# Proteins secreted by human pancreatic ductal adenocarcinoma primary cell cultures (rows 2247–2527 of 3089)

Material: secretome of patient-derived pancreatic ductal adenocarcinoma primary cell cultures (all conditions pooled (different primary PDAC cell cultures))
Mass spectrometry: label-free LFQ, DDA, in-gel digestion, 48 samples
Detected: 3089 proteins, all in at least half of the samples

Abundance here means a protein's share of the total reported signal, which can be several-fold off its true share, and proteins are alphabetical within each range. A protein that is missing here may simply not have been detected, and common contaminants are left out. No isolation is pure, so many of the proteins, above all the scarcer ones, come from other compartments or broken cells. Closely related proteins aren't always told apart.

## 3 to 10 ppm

| gene | accession | protein name | annotated in |
| --- | --- | --- | --- |
| AAK1 | Q2M2I8 | AP2-associated protein kinase 1 | cell membrane and membrane |
| ACAA1 | P09110 | 3-ketoacyl-CoA thiolase, peroxisomal | peroxisome |
| ACP2 | P11117 | Lysosomal acid phosphatase | lysosome |
| AFG3L2 | Q9Y4W6 | Mitochondrial inner membrane m-AAA protease component AFG3L2 | mitochondrion |
| AGFG1 | P52594 | Arf-GAP domain and FG repeat-containing protein 1 | nucleus and cytoplasmic vesicle |
| AKT1S1 | Q96B36 | Proline-rich AKT1 substrate 1 | cytoplasm and cytosol |
| AMPD3 | Q01432 | AMP deaminase 3 |  |
| ANG | P03950 | Angiogenin | secreted and nucleus |
| ANGPT1 | Q15389 | Angiopoietin-1 | secreted |
| AP1G1 | O43747 | AP-1 complex subunit gamma-1 | Golgi and cytoplasmic vesicle |
| ARHGAP1 | Q07960 | Rho GTPase-activating protein 1 | cytoplasm |
| ARHGAP18 | Q8N392 | Rho GTPase-activating protein 18 | cytoplasm |
| ATG16L1 | Q676U5 | Autophagy-related protein 16-1 | cytoplasm and preautophagosomal structure membrane |
| ATL3 | Q6DD88 | Atlastin-3 | endoplasmic reticulum |
| ATP2A2 | P16615 | Sarcoplasmic/endoplasmic reticulum calcium ATPase 2 | endoplasmic reticulum and sarcoplasmic reticulum membrane |
| ATXN2 | Q99700 | Ataxin-2 | cytoplasm |
| BABAM1 | Q9NWV8 | BRISC and BRCA1-A complex member 1 | cytoplasm and nucleus |
| BCHE | P06276 | Cholinesterase | secreted |
| BID | P55957 | BH3-interacting domain death agonist | cytoplasm and mitochondrion |
| BMS1 | Q14692 | Ribosome biogenesis protein BMS1 homolog | nucleus and nucleolus |
| BPHL | Q86WA6 | Serine hydrolase BPHL | mitochondrion |
| BPNT2 | Q9NX62 | Golgi-resident adenosine 3',5'-bisphosphate 3'-phosphatase | Golgi |
| BRCC3 | P46736 | Lys-63-specific deubiquitinase BRCC36 | nucleus and cytoplasm |
| BRD4 | O60885 | Bromodomain-containing protein 4 | nucleus and chromosome |
| C1RL | Q9NZP8 | Complement C1r subcomponent-like protein | secreted |
| C9orf78 | Q9NZ63 | Splicing factor C9orf78 | nucleus and chromosome |
| CADM4 | Q8NFZ8 | Cell adhesion molecule 4 | membrane |
| CALCA | P01258 | Calcitonin | secreted |
| CALCOCO2 | Q13137 | Calcium-binding and coiled-coil domain-containing protein 2 | cytoplasm and perinuclear region |
| CAMK2G | Q13555 | Calcium/calmodulin-dependent protein kinase type II subunit gamma | sarcoplasmic reticulum membrane |
| CCAR1 | Q8IX12 | Cell division cycle and apoptosis regulator protein 1 | cytoplasm and perinuclear region |
| CCDC9 | Q9Y3X0 | Coiled-coil domain-containing protein 9 |  |
| CDC42BPB | Q9Y5S2 | Serine/threonine-protein kinase MRCK beta | cytoplasm and cell membrane |
| CDK5RAP3 | Q96JB5 | CDK5 regulatory subunit-associated protein 3 | endoplasmic reticulum and cytoplasm |
| CEACAM1 | P13688 | Cell adhesion molecule CEACAM1 | cell membrane and lateral cell membrane |
| CES1 | P23141 | Liver carboxylesterase 1 | endoplasmic reticulum and cytoplasm |
| CES2 | O00748 | Cocaine esterase | endoplasmic reticulum |
| CFD | P00746 | Complement factor D | secreted |
| CGN | Q9P2M7 | Cingulin | cell junction and tight junction |
| CGREF1 | Q99674 | Cell growth regulator with EF hand domain protein 1 | secreted |
| CHMP1B | Q7LBR1 | Charged multivesicular body protein 1b | cytoplasm and cytosol |
| CHMP4A | Q9BY43 | Charged multivesicular body protein 4a | cytoplasmic vesicle membrane and late endosome membrane |
| COBLL1 | Q53SF7 | Cordon-bleu protein-like 1 |  |
| COL11A1 | P12107 | Collagen alpha-1(XI) chain | secreted and extracellular space |
| COL18A1 | P39060 | Collagen alpha-1(XVIII) chain | secreted and extracellular space |
| CPNE1 | Q99829 | Copine-1 | nucleus and cytoplasm |
| CXCL16 | Q9H2A7 | C-X-C motif chemokine 16 | cell membrane and secreted |
| CYB5B | O43169 | Cytochrome b5 type B | mitochondrion |
| DCAF8 | Q5TAQ9 | DDB1- and CUL4-associated factor 8 | nucleus and cytoplasm |
| DDI2 | Q5TDH0 | Protein DDI1 homolog 2 | cytoplasm and cytosol |
| DDX10 | Q13206 | Probable ATP-dependent RNA helicase DDX10 | cytoplasm and nucleus |
| DDX27 | Q96GQ7 | Probable ATP-dependent RNA helicase DDX27 | nucleus and nucleolus |
| DDX3X/DDX3Y | O00571 | ATP-dependent RNA helicase DDX3X | cell membrane and nucleus |
| DEFB1 | P60022 | Beta-defensin 1 | secreted and membrane |
| DIP2B | Q9P265 | Disco-interacting protein 2 homolog B | cell projection and dendrite |
| DKK3 | Q9UBP4 | Dickkopf-related protein 3 | secreted |
| DNAJC2 | Q99543 | DnaJ homolog subfamily C member 2 | nucleus and cytoplasm |
| DPP4 | P27487 | Dipeptidyl peptidase 4 | secreted and cell membrane |
| DRG1 | Q9Y295 | Developmentally-regulated GTP-binding protein 1 | nucleus and cytoplasm |
| DTD2 | Q96FN9 | D-aminoacyl-tRNA deacylase 2 | cytoplasm |
| DTYMK | P23919 | Thymidylate kinase |  |
| DUSP23 | Q9BVJ7 | Dual specificity protein phosphatase 23 | cytoplasm and cytosol |
| DYNC1LI2 | O43237 | Cytoplasmic dynein 1 light intermediate chain 2 | cytoplasm and cytoskeleton |
| EIF2B1 | Q14232 | Translation initiation factor eIF2B subunit alpha | cytoplasm and cytosol |
| EIF2B2 | P49770 | Translation initiation factor eIF2B subunit beta | cytoplasm and cytosol |
| EIF4G2 | P78344 | Eukaryotic translation initiation factor 4 gamma 2 |  |
| ELAC2 | Q9BQ52 | Zinc phosphodiesterase ELAC protein 2 | mitochondrion and nucleus |
| EPHA1 | P21709 | Ephrin type-A receptor 1 | cell membrane |
| EPHB4 | P54760 | Ephrin type-B receptor 4 | cell membrane |
| EPN1 | Q9Y6I3 | Epsin-1 | cytoplasm and cell membrane |
| EPPK1 | P58107 | Epiplakin | cytoplasm and cytoskeleton |
| ERAP2 | Q6P179 | Endoplasmic reticulum aminopeptidase 2 | endoplasmic reticulum |
| ETFB | P38117 | Electron transfer flavoprotein subunit beta | mitochondrion |
| ETHE1 | O95571 | Persulfide dioxygenase ETHE1, mitochondrial | cytoplasm and nucleus |
| EXOSC4 | Q9NPD3 | Exosome complex component RRP41 | cytoplasm and nucleus |
| EXOSC9 | Q06265 | Exosome complex component RRP45 | cytoplasm and nucleus |
| EXTL2 | Q9UBQ6 | Exostosin-like 2 | endoplasmic reticulum and secreted |
| FAF1 | Q9UNN5 | FAS-associated factor 1 | nucleus |
| FAM114A1 | Q8IWE2 | Protein NOXP20 | cytoplasm |
| FAM136A | Q96C01 | Protein FAM136A |  |
| FAM98B | Q52LJ0 | Protein FAM98B | nucleus and cytoplasm |
| FBL | P22087 | rRNA 2'-O-methyltransferase fibrillarin | nucleus and nucleolus |
| FCHO2 | Q0JRZ9 | F-BAR domain only protein 2 | membrane and clathrin-coated pit |
| FGFR1 | P11362 | Fibroblast growth factor receptor 1 | cell membrane and nucleus |
| FOXK1 | P85037 | Forkhead box protein K1 | nucleus and cytoplasm |
| FUBP3 | Q96I24 | Far upstream element-binding protein 3 | nucleus |
| GABARAP/GABARAPL1 | O95166 | Gamma-aminobutyric acid receptor-associated protein | cytoplasmic vesicle and autophagosome membrane |
| GALNT3 | Q14435 | Polypeptide N-acetylgalactosaminyltransferase 3 | Golgi |
| GBP1 | P32455 | Guanylate-binding protein 1 | cytoplasmic vesicle membrane and Golgi |
| GGA1 | Q9UJY5 | ADP-ribosylation factor-binding protein GGA1 | Golgi and endosome membrane |
| GIPC1 | O14908 | PDZ domain-containing protein GIPC1 | cytoplasm and membrane |
| GLTP | Q9NZD2 | Glycolipid transfer protein | cytoplasm |
| GPC4 | O75487 | Glypican-4 | cell membrane and secreted |
| GRIPAP1 | Q4V328 | GRIP1-associated protein 1 | early endosome membrane and recycling endosome membrane |
| GSK3B | P49841 | Glycogen synthase kinase-3 beta | cytoplasm and nucleus |
| GSKIP | Q9P0R6 | GSK3B-interacting protein | cytoplasm and nucleus |
| GSTK1 | Q9Y2Q3 | Glutathione S-transferase kappa 1 | peroxisome |
| GSTT1 | P30711 | Glutathione S-transferase theta-1 | cytoplasm |
| GTF3C3 | Q9Y5Q9 | General transcription factor 3C polypeptide 3 | nucleus |
| H1-10 | Q92522 | Histone H1.10 | nucleus and chromosome |
| HADHB | P55084 | Trifunctional enzyme subunit beta, mitochondrial | mitochondrion and endoplasmic reticulum |
| HAT1 | O14929 | Histone acetyltransferase type B catalytic subunit | nucleus and mitochondrion |
| HDDC2 | Q7Z4H3 | 5'-deoxynucleotidase HDDC2 |  |
| HIKESHI | Q53FT3 | Protein Hikeshi | cytoplasm and cytosol |
| HK2 | P52789 | Hexokinase-2 | mitochondrion and cytoplasm |
| HMGCL | P35914 | Hydroxymethylglutaryl-CoA lyase, mitochondrial | mitochondrion and peroxisome |
| HNRNPH2 | P55795 | Heterogeneous nuclear ribonucleoprotein H2 | nucleus and nucleoplasm |
| IDUA | P35475 | Alpha-L-iduronidase | lysosome |
| IFI16 | Q16666 | Gamma-interferon-inducible protein 16 | nucleus and cytoplasm |
| IGFL1 | Q6UW32 | Insulin growth factor-like family member 1 | secreted |
| IMPDH1 | P20839 | Inosine-5'-monophosphate dehydrogenase 1 | cytoplasm and nucleus |
| IRF2BPL | Q9H1B7 | Probable E3 ubiquitin-protein ligase IRF2BPL | nucleus |
| ITGB5 | P18084 | Integrin beta-5 | cell membrane |
| ITGB6 | P18564 | Integrin beta-6 | cell membrane and cell junction |
| JAG1 | P78504 | Protein jagged-1 | membrane and cell membrane |
| KGD4 | P82909 | Alpha-ketoglutarate dehydrogenase component 4 | mitochondrion |
| KIAA1143 | Q96AT1 | Uncharacterized protein KIAA1143 |  |
| KPNA1 | P52294 | Importin subunit alpha-5 | cytoplasm and nucleus |
| KYAT1 | Q16773 | Kynurenine--oxoglutarate transaminase 1 | cytoplasm and cytosol |
| LETM1 | O95202 | Mitochondrial proton/calcium exchanger protein | mitochondrion |
| LNPEP | Q9UIQ6 | Leucyl-cystinyl aminopeptidase | cell membrane and secreted |
| LUM | P51884 | Lumican | secreted and extracellular space |
| LYN | P07948 | Tyrosine-protein kinase Lyn | cell membrane and nucleus |
| LYPLAL1 | Q5VWZ2 | Lysophospholipase-like protein 1 | cytoplasm and cytosol |
| LZTFL1 | Q9NQ48 | Leucine zipper transcription factor-like protein 1 | cytoplasm |
| MAP2 | P11137 | Microtubule-associated protein 2 | cytoplasm and cytoskeleton |
| MAVS | Q7Z434 | Mitochondrial antiviral-signaling protein | mitochondrion and peroxisome |
| MBTPS1 | Q14703 | Membrane-bound transcription factor site-1 protease | endoplasmic reticulum and Golgi |
| MCM5 | P33992 | DNA replication licensing factor MCM5 | nucleus and chromosome |
| MDC1 | Q14676 | Mediator of DNA damage checkpoint protein 1 | nucleus and chromosome |
| MGAT5 | Q09328 | Alpha-1,6-mannosylglycoprotein 6-beta-N-acetylglucosaminyltransferase A | Golgi and secreted |
| MIA3 | Q5JRA6 | Transport and Golgi organization protein 1 homolog | endoplasmic reticulum |
| MISP | Q8IVT2 | Mitotic interactor and substrate of PLK1 | cell junction and focal adhesion |
| MOB1A/MOB1B | Q9H8S9 | MOB kinase activator 1A |  |
| MOB4 | Q9Y3A3 | MOB-like protein phocein | cytoplasm and perinuclear region |
| MOCS2 | O96033 | Molybdopterin synthase sulfur carrier subunit | cytoplasm and cytosol |
| MORF4L1 | Q9UBU8 | Mortality factor 4-like protein 1 | nucleus |
| NAGLU | P54802 | Alpha-N-acetylglucosaminidase | lysosome |
| NCBP2 | P52298 | Nuclear cap-binding protein subunit 2 | nucleus and cytoplasm |
| NCK1 | P16333 | SH2/SH3 adapter protein NCK1 | cytoplasm and endoplasmic reticulum |
| NCOR2 | Q9Y618 | Nuclear receptor corepressor 2 | nucleus |
| NCSTN | Q92542 | Nicastrin | membrane and cytoplasmic vesicle membrane |
| NELFA | Q9H3P2 | Negative elongation factor A | nucleus |
| NHERF2 | Q15599 | Na(+)/H(+) exchange regulatory cofactor NHE-RF2 | endomembrane system and nucleus |
| NOP14 | P78316 | Nucleolar protein 14 | nucleus and nucleolus |
| NOTCH2 | Q04721 | Neurogenic locus notch homolog protein 2 | cell membrane and nucleus |
| NPTN | Q9Y639 | Neuroplastin | cell membrane and postsynaptic density |
| NRP2 | O60462 | Neuropilin-2 | membrane and secreted |
| NSRP1 | Q9H0G5 | Nuclear speckle splicing regulatory protein 1 | nucleus |
| NT5C3A | Q9H0P0 | Cytosolic 5'-nucleotidase 3A | cytoplasm and endoplasmic reticulum |
| NUDCD3 | Q8IVD9 | NudC domain-containing protein 3 |  |
| NUDT14 | O95848 | Uridine diphosphate glucose pyrophosphatase NUDT14 | cytoplasm |
| NUDT19 | A8MXV4 | Acyl-coenzyme A diphosphatase NUDT19 | peroxisome |
| NUDT4/NUDT11/NUDT10 | Q9NZJ9 | Diphosphoinositol polyphosphate phosphohydrolase 2 | cytoplasm |
| NUP153 | P49790 | Nuclear pore complex protein Nup153 | nucleus and nuclear pore complex |
| OPLAH | O14841 | 5-oxoprolinase | cytoplasm and cytosol |
| PARVA | Q9NVD7 | Alpha-parvin | cell junction and focal adhesion |
| PCBD2 | Q9H0N5 | Pterin-4-alpha-carbinolamine dehydratase 2 |  |
| PCSK1N | Q9UHG2 | ProSAAS | secreted and Golgi |
| PCYT1A | P49585 | Choline-phosphate cytidylyltransferase A | cytoplasm and cytosol |
| PDCD4 | Q53EL6 | Programmed cell death protein 4 | nucleus and cytoplasm |
| PDLIM4 | P50479 | PDZ and LIM domain protein 4 | cytoplasm and cytoskeleton |
| PDS5A | Q29RF7 | Sister chromatid cohesion protein PDS5 homolog A | nucleus |
| PDS5B | Q9NTI5 | Sister chromatid cohesion protein PDS5 homolog B | nucleus |
| PEX19 | P40855 | Peroxisomal biogenesis factor 19 | cytoplasm and peroxisome |
| PFKL | P17858 | ATP-dependent 6-phosphofructokinase, liver type | cytoplasm |
| PM20D2 | Q8IYS1 | Xaa-Arg dipeptidase |  |
| PNN | Q9H307 | Pinin | nucleus and cell junction |
| PNPT1 | Q8TCS8 | Polyribonucleotide nucleotidyltransferase 1, mitochondrial | cytoplasm and mitochondrion |
| POLR1D | Q9Y2S0 | DNA-directed RNA polymerases I and III subunit RPAC2 |  |
| PPCDC | Q96CD2 | Phosphopantothenoylcysteine decarboxylase |  |
| PPP1R11 | O60927 | E3 ubiquitin-protein ligase PPP1R11 |  |
| PPP4R3A | Q6IN85 | Serine/threonine-protein phosphatase 4 regulatory subunit 3A | cytoplasm and cytoskeleton |
| PRPF40A | O75400 | Pre-mRNA-processing factor 40 homolog A | nucleus |
| PRRC1 | Q96M27 | Protein PRRC1 | Golgi and cytoplasm |
| PSMG2 | Q969U7 | Proteasome assembly chaperone 2 | nucleus |
| PSMG4 | Q5JS54 | Proteasome assembly chaperone 4 |  |
| PTPN12 | Q05209 | Tyrosine-protein phosphatase non-receptor type 12 | cytoplasm and cell junction |
| PTPRG | P23470 | Receptor-type tyrosine-protein phosphatase gamma | membrane |
| PTS | Q03393 | 6-pyruvoyl tetrahydrobiopterin synthase |  |
| PTX3 | P26022 | Pentraxin-related protein PTX3 | secreted |
| PUS1 | Q9Y606 | Pseudouridylate synthase 1 homolog | mitochondrion and nucleus |
| QTRT2 | Q9H974 | Queuine tRNA-ribosyltransferase accessory subunit 2 | cytoplasm and mitochondrion |
| RABEPK | Q7Z6M1 | Rab9 effector protein with kelch motifs | cytoplasm and endosome membrane |
| RABGGTB | P53611 | Geranylgeranyl transferase type-2 subunit beta |  |
| RAD21 | O60216 | Double-strand-break repair protein rad21 homolog | nucleus and chromosome |
| RBKS | Q9H477 | Ribokinase | cytoplasm and nucleus |
| RBM10 | P98175 | RNA-binding protein 10 | nucleus |
| RBM15 | Q96T37 | RNA-binding protein 15 | nucleus and nucleoplasm |
| RCN3 | Q96D15 | Reticulocalbin-3 | endoplasmic reticulum |
| REEP5 | Q00765 | Receptor expression-enhancing protein 5 | endoplasmic reticulum and sarcoplasmic reticulum membrane |
| REPS1 | Q96D71 | RalBP1-associated Eps domain-containing protein 1 | membrane and clathrin-coated pit |
| RHOC | P08134 | Rho-related GTP-binding protein RhoC | cell membrane and cleavage furrow |
| RNF113A | O15541 | E3 ubiquitin-protein ligase RNF113A | nucleus |
| ROBO1 | Q9Y6N7 | Roundabout homolog 1 | cell membrane and cell projection |
| RPA2 | P15927 | Replication protein A 32 kDa subunit | nucleus and pml body |
| RPN1 | P04843 | Dolichyl-diphosphooligosaccharide--protein glycosyltransferase subunit 1 | endoplasmic reticulum and melanosome |
| RRAS2 | P62070 | Ras-related protein R-Ras2 | cell membrane and Golgi |
| RRM1 | P23921 | Ribonucleoside-diphosphate reductase large subunit | cytoplasm |
| RTF1 | Q92541 | RNA polymerase-associated protein RTF1 homolog | nucleus and nucleoplasm |
| RTN3 | O95197 | Reticulon-3 | endoplasmic reticulum and Golgi |
| SAMSN1 | Q9NSI8 | SAM domain-containing protein SAMSN-1 | nucleus and cytoplasm |
| SCAF11 | Q99590 | Protein SCAF11 | nucleus |
| SCAMP3 | O14828 | Secretory carrier-associated membrane protein 3 | membrane |
| SCRN3 | Q0VDG4 | Secernin-3 |  |
| SDCBP2 | Q9H190 | Syntenin-2 | cytoplasm and nucleus |
| SEMA3B | Q13214 | Semaphorin-3B | secreted and endoplasmic reticulum |
| SERPING1 | P05155 | Plasma protease C1 inhibitor | secreted |
| SGSH | P51688 | N-sulphoglucosamine sulphohydrolase | lysosome |
| SH3GL1 | Q99961 | Endophilin-A2 | cytoplasm and early endosome membrane |
| SH3KBP1 | Q96B97 | SH3 domain-containing kinase-binding protein 1 | cytoplasm and cytoskeleton |
| SHPK | Q9UHJ6 | Sedoheptulokinase | cytoplasm |
| SLC25A5 | P05141 | ADP/ATP translocase 2 | mitochondrion and membrane |
| SLC38A2 | Q96QD8 | Sodium-coupled neutral amino acid symporter 2 | cell membrane |
| SLC39A10 | Q9ULF5 | Zinc transporter ZIP10 | cell membrane and apical cell membrane |
| SLC4A1AP | Q9BWU0 | Kanadaptin | nucleus and cytoplasm |
| SLIT2 | O94813 | Slit homolog 2 protein | secreted |
| SLIT3 | O75094 | Slit homolog 3 protein | secreted |
| SMARCA5 | O60264 | SWI/SNF-related matrix-associated actin-dependent regulator of chromatin subfamily A member 5 | nucleus and chromosome |
| SMYD5 | Q6GMV2 | Protein-lysine N-trimethyltransferase SMYD5 | cytoplasm |
| SPAG7 | O75391 | Sperm-associated antigen 7 | nucleus |
| SPATS2L | Q9NUQ6 | SPATS2-like protein | cytoplasm and nucleus |
| SPRYD4 | Q8WW59 | SPRY domain-containing protein 4 |  |
| SRA1 | Q9HD15 | Steroid receptor RNA activator 1 | nucleus and cytoplasm |
| SRP68 | Q9UHB9 | Signal recognition particle subunit SRP68 | cytoplasm and nucleus |
| SRPRB | Q9Y5M8 | Signal recognition particle receptor subunit beta | endoplasmic reticulum |
| SRSF10 | O75494 | Serine/arginine-rich splicing factor 10 | nucleus and cytoplasm |
| SRSF11 | Q05519 | Serine/arginine-rich splicing factor 11 | nucleus |
| SRSF5 | Q13243 | Serine/arginine-rich splicing factor 5 | nucleus |
| SRSF6 | Q13247 | Serine/arginine-rich splicing factor 6 | nucleus |
| SRXN1 | Q9BYN0 | Sulfiredoxin-1 | cytoplasm |
| STAT3 | P40763 | Signal transducer and activator of transcription 3 | cytoplasm and nucleus |
| STK39 | Q9UEW8 | STE20/SPS1-related proline-alanine-rich protein kinase | cytoplasm and nucleus |
| STRN | O43815 | Striatin | cytoplasm and membrane |
| STX6 | O43752 | Syntaxin-6 | Golgi and recycling endosome membrane |
| STXBP1 | P61764 | Syntaxin-binding protein 1 | cytoplasm and cytosol |
| SUCLG1 | P53597 | Succinate--CoA ligase [ADP/GDP-forming] subunit alpha, mitochondrial | mitochondrion |
| SUPT4H1 | P63272 | Transcription elongation factor SPT4 | nucleus |
| SVIL | O95425 | Supervillin | cell membrane and cytoplasm |
| TAGLN | Q01995 | Transgelin | cytoplasm |
| TCN2 | P20062 | Transcobalamin-2 | secreted |
| TFF2 | Q03403 | Trefoil factor 2 | secreted |
| THOC3 | Q96J01 | THO complex subunit 3 | nucleus |
| TIAL1 | Q01085 | Nucleolysin TIAR | nucleus and cytoplasm |
| TMED10 | P49755 | Transmembrane emp24 domain-containing protein 10 | endoplasmic reticulum and Golgi |
| TNFRSF6B | O95407 | Tumor necrosis factor receptor superfamily member 6B | secreted |
| TNNC1 | P63316 | Troponin C, slow skeletal and cardiac muscles |  |
| TNS1 | Q9HBL0 | Tensin-1 | cell surface and cell junction |
| TOM1 | O60784 | Target of Myb1 membrane trafficking protein | cytoplasm and endosome membrane |
| TOM1L1 | O75674 | TOM1-like protein 1 | Golgi and endosome membrane |
| TOMM34 | Q15785 | Mitochondrial import receptor subunit TOM34 | cytoplasm and mitochondrion |
| TOX4/TOX3 | O94842 | TOX high mobility group box family member 4 | nucleus and chromosome |
| TP53BP1 | Q12888 | TP53-binding protein 1 | nucleus and chromosome |
| TRIAP1 | O43715 | TP53-regulated inhibitor of apoptosis 1 | mitochondrion |
| TRIM16 | O95361 | Tripartite motif-containing protein 16 | cytoplasm |
| TRIP12 | Q14669 | E3 ubiquitin-protein ligase TRIP12 | nucleus and nucleoplasm |
| TRMT6 | Q9UJA5 | tRNA (adenine(58)-N(1))-methyltransferase non-catalytic subunit TRM6 | nucleus |
| TSC22D1 | Q15714 | TSC22 domain family protein 1 | cytoplasm and nucleus |
| TYMP | P19971 | Thymidine phosphorylase |  |
| U2AF1 | Q01081 | Splicing factor U2AF 35 kDa subunit | nucleus |
| UACA | Q9BZF9 | Uveal autoantigen with coiled-coil domains and ankyrin repeats | nucleus and cytoplasm |
| UBE2O | Q9C0C9 | (E3-independent) E2 ubiquitin-conjugating enzyme | cytoplasm and nucleus |
| USP39 | Q53GS9 | Ubiquitin carboxyl-terminal hydrolase 39 | nucleus |
| USP47 | Q96K76 | Ubiquitin carboxyl-terminal hydrolase 47 | cytoplasm |
| USP8 | P40818 | Ubiquitin carboxyl-terminal hydrolase 8 | cytoplasm and nucleus |
| VPS37B | Q9H9H4 | Vacuolar protein sorting-associated protein 37B | late endosome membrane |
| WDR43 | Q15061 | WD repeat-containing protein 43 | nucleus and nucleolus |
| WDR44 | Q5JSH3 | WD repeat-containing protein 44 | cytoplasm and cytosol |
| WDR48 | Q8TAF3 | WD repeat-containing protein 48 | nucleus and cytoplasm |
| WNK1 | Q9H4A3 | Serine/threonine-protein kinase WNK1 | cytoplasm and nucleus |
| XPO5 | Q9HAV4 | Exportin-5 | nucleus and cytoplasm |
| XRCC4 | Q13426 | DNA repair protein XRCC4 | nucleus and chromosome |
| YES1 | P07947 | Tyrosine-protein kinase Yes | cell membrane and cytoplasm |
| YLPM1 | P49750 | YLP motif-containing protein 1 | nucleus |
| YTHDC1 | Q96MU7 | YTH domain-containing protein 1 | nucleus |
| ZC3H4 | Q9UPT8 | Zinc finger CCCH domain-containing protein 4 | chromosome |
| ZC3HAV1 | Q7Z2W4 | Zinc finger CCCH-type antiviral protein 1 | cytoplasm and nucleus |
| ZFR | Q96KR1 | Zinc finger RNA-binding protein | nucleus and cytoplasm |
| ZNF326 | Q5BKZ1 | DBIRD complex subunit ZNF326 | nucleus |
| ZNF787 | Q6DD87 | Zinc finger protein 787 | nucleus |
| ZNRD2 | O60232 | Protein ZNRD2 | cytoplasm |